== Dihomo-gamma-linolenic acid ==

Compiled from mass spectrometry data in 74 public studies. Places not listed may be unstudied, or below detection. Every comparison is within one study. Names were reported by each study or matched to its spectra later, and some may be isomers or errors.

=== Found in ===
* blood plasma (Homo sapiens) — 14 studies
* blood serum (Mus musculus) — 7 studies
* blood serum (Homo sapiens) — 5 studies
* hippocampus (Mus musculus) — 4 studies
* heart (Mus musculus) — 3 studies
* blood plasma (Mus musculus) — 3 studies
* liver (Mus musculus) — 3 studies
* bone marrow-derived macrophages (Mus musculus) — 3 studies
* A375 cells (Homo sapiens) — 2 studies
* red blood cells (Homo sapiens) — 2 studies
* cecal contents (Mus musculus) — 2 studies
* basal ganglia (Mus musculus) — 2 studies
* cerebellum (Mus musculus) — 2 studies
* cerebral cortex (Mus musculus) — 2 studies
* hypothalamus (Mus musculus) — 2 studies
* medulla (Mus musculus) — 2 studies
* midbrain (Mus musculus) — 2 studies
* olfactory bulb (Mus musculus) — 2 studies
* pons (Mus musculus) — 2 studies
* thalamus (Mus musculus) — 2 studies
* feces (Mus musculus) — 2 studies
* colon (Mus musculus) — 2 studies
* spleen (Mus musculus) — 2 studies
* follicular fluid (Bos taurus) — 1 study
* whole animal (Caenorhabditis elegans) — 1 study
* prostate (Homo sapiens) — 1 study
* K562 cells (Homo sapiens) — 1 study
* iPSC-derived cardiomyocytes (Homo sapiens) — 1 study
* platelets (Homo sapiens) — 1 study
* breast milk (Homo sapiens) — 1 study
* jejunum lumen (Homo sapiens) — 1 study
* liver (Homo sapiens) — 1 study
* induced neurons (Homo sapiens) — 1 study
* intestinal lumen (Homo sapiens) — 1 study
* stool (Homo sapiens) — 1 study
* amniotic fluid (Homo sapiens) — 1 study
* colorectal tumor (Homo sapiens) — 1 study
* blood (Homo sapiens) — 1 study
* A375-VR cells (Homo sapiens) — 1 study
* red blood cells (Homo sapiens with Babesia divergens) — 1 study
* leaf (Lactuca sativa) — 1 study
* liver (Macaca fascicularis) — 1 study
* blood serum (Macaca fascicularis) — 1 study
* hepatic portal vein serum (Macaca fascicularis) — 1 study
* juvenile whole animal (Metacarcinus magister) — 1 study
* whole animal (Metacarcinus magister) — 1 study
* RAW264.7 cells (Mus musculus) — 1 study
* proximal small intestine (Mus musculus) — 1 study
* distal small intestine (Mus musculus) — 1 study
* kidney cortex (Mus musculus) — 1 study
* small intestine contents (Mus musculus) — 1 study
* red blood cells (Mus musculus) — 1 study
* duodenum (Mus musculus) — 1 study
* brain (Mus musculus) — 1 study
* lung (Mus musculus) — 1 study
* skeletal muscle (tibialis anterior) (Mus musculus) — 1 study
* skeletal muscle (upper arm) (Mus musculus) — 1 study
* tumor-infiltrating neutrophils (Mus musculus) — 1 study
* blood CD8+ T cells (Mus musculus) — 1 study
* spleen and lymph node CD8+ T cells (Mus musculus) — 1 study
* blood serum (Mus musculus with Toxoplasma gondii) — 1 study
* peripheral blood mononuclear cells (Mus musculus) — 1 study
* spleen macrophages (Mus musculus) — 1 study
* liver macrophages (Mus musculus) — 1 study
* kidney (Mus musculus) — 1 study
* CAR-T cells (Mus musculus) — 1 study
* CD8 CAR-T cells (Mus musculus) — 1 study
* cortex (Mus musculus) — 1 study
* cecal contents (Mus musculus with Tritrichomonas musculis) — 1 study
* cecum (Mus musculus) — 1 study
* cecum (Mus musculus with Tritrichomonas musculis) — 1 study
* blood serum (Mus musculus with Tritrichomonas musculis) — 1 study
* MC38 tumor (Mus musculus) — 1 study
* feces (Mus musculus with Limosilactobacillus reuteri) — 1 study
* bone marrow-derived macrophages (Mus musculus with Escherichia coli) — 1 study
* leaf (Ocimum basilicum) — 1 study
* blood plasma (Rattus norvegicus) — 1 study
* feces (microbial community with Mus musculus) — 1 study

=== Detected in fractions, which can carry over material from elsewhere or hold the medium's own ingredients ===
* induced neural stem cells, culture medium (Homo sapiens) — 1 study

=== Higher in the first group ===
* vemurafenib-resistant vs parental, in human A375 melanoma cells: 4.3x (n=4)
* ranolazine vs no ranolazine in vemurafenib-resistant cells, in human A375 melanoma cells: 2.2x (n=4)
* immediately after race walk vs before race walk, in serum of male student race-walking athletes: 1.9x (n=19)
* LPS priming and ATP stimulation vs untreated, in bone marrow-derived macrophages from mice, cultured with L929-conditioned medium: 25x (n=4)
* high-fat diet (placebo water) vs chow diet, in cecal contents of C57BL/6J mice: 2.6x (n=3)
* intestinal epithelium-specific TIGAR knockout vs wild type, both with DSS, in colon tissue of TIGAR-floxed mice: 3.8x (n=3)
* 11 Gy irradiation vs not irradiated, both after saline infusion, in stool of mice: 4.6x (n=4)
* 11 Gy irradiation vs not irradiated, both after iron dextran infusion, in stool of mice: 2.7x (n=5)
* 1000 nM methotrexate (24 h) vs vehicle, in human K562 cells: 3.5x (n=10)
* high cholesterol/high fat diet vs normal diet, both wild type, in thioglycollate-elicited peritoneal macrophages of male mice: 1.7x (n=9)
* high cholesterol/high fat diet vs normal diet, both Ldlr knockout, in thioglycollate-elicited peritoneal macrophages of male mice: 1.7x (n=9)
* Ldlr knockout vs wild type, both on normal diet, in thioglycollate-elicited peritoneal macrophages of male mice: 1.7x (n=9)
* Ldlr knockout vs wild type, both on high cholesterol/high fat diet, in thioglycollate-elicited peritoneal macrophages of male mice: 1.7x (n=9)
* 4 °C with agitation vs 22 °C with agitation, day 2 of storage, in donated human platelet concentrates in plasma: 1.6x (n=8)
* 9 Gy irradiation vs not irradiated, after saline infusion, in red blood cells of mice: 1.7x (n=4)
* 10 Gy irradiation vs not irradiated, both iron-infused, in spleen of mice: 2x (n=5)
* 11 Gy irradiation vs not irradiated, both iron-infused, in spleen of mice: 2.2x (n=5)

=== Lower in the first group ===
* EPA-FFA vs control diet, in blood plasma of male F344 Pirc rats: 3.7x (n=7)
* low-dose TP-252 vs control diet, in blood plasma of male F344 Pirc rats: 3.6x (n=7)
* high-dose TP-252 vs control diet, in blood plasma of male F344 Pirc rats: 12x (n=7)
* high-dose TP-252 plus naproxen vs control diet, in blood plasma of male F344 Pirc rats: 11x (n=7)
* after meal vs before meal, control low-fat diet, in blood plasma of rats fed a low-fat control diet: 2.4x (n=10)
* after meal vs before meal, high-fat diet, in blood plasma of rats fed a high-fat diet: 2x (n=10)
* Dp16 vs wild type, males, in plasma of adult male mice: 2.6x (n=5)
* JX06 vs no JX06, both LPS-primed and ATP-stimulated, in bone marrow-derived macrophages from mice, cultured with L929-conditioned medium: 2.2x (n=4)
* vancomycin vs placebo, both on high-fat diet, in cecal contents of 129S1/SvImJ mice: 4.5x (n=4)
* EPA-FFA vs control diet, in tumor-adjacent normal colon of male F344 Pirc rats: 3.1x (n=7)
* high-dose TP-252 vs control diet, in tumor-adjacent normal colon of male F344 Pirc rats: 6x (n=7)